Caenorhabditis elegans GAR domain-containing protein (vab-10) [A0A1N7SYP3]

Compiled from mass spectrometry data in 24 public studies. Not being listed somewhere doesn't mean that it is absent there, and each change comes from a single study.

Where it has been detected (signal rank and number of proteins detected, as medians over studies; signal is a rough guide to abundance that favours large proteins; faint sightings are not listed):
  young adult  #62 of 4900 (3 studies, 30 to 460)
  whole animal  #200 of 4700 (4 studies, 150 to 390)
  L4 larva  #230 of 1700 (1 study)
  whole organism  #470 of 3800 (7 studies, 35 to 1700)
  whole body  #650 of 5100 (4 studies, 630 to 960)
  dauer larva  #890 of 3100 (1 study)
  adult worm  #750 of 2100 (1 study)
  intestine  #1300 of 2100 (1 study)
  larva  #2000 of 3300 (1 study)

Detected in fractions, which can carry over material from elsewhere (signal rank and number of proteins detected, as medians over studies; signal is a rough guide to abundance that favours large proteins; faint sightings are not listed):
  larva, soluble fraction  #77 of 790 (1 study)
  whole animal, insoluble fraction  #190 of 3900 (1 study)
  whole animal, polysomes  #480 of 2900 (1 study)
  whole-animal lysate, soluble fraction  #1100 of 4000 (1 study)

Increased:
  day 6 vs day 0, wild type — insoluble protein aggregates from Caenorhabditis elegans — 1.6-fold (n=3)
  day 5 vs day 1 of adulthood, wild type — whole adult C. elegans worms — 3.9-fold (n=4)
  day 15 vs day 1 of adulthood, wild type — whole adult C. elegans worms — 3.3-fold (n=4)

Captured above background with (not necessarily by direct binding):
  Sip1 pull-down vs pre-immune serum control, at 20 °C — antiserum co-immunoprecipitations from lysate of mixed-stage Caenorhabditis elegans worms — 3.6-fold (n=3)
  Hsp16.2 pull-down vs pre-immune serum control, at 20 °C — antiserum co-immunoprecipitations from lysate of mixed-stage Caenorhabditis elegans worms — 5-fold (n=3)
  Sip1 pull-down vs pre-immune serum control, at 37 °C — antiserum co-immunoprecipitations from lysate of mixed-stage Caenorhabditis elegans worms — 4.7-fold (n=3)
  Hsp16.2 pull-down vs pre-immune serum control, at 37 °C — antiserum co-immunoprecipitations from lysate of mixed-stage Caenorhabditis elegans worms — 7.6-fold (n=3)

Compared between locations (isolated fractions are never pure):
  gonad vs intestine, tissue pooled from five worms — Caenorhabditis elegans — 11-fold lower (n=4)
  gonad vs intestine — Caenorhabditis elegans — 15-fold lower (n=3)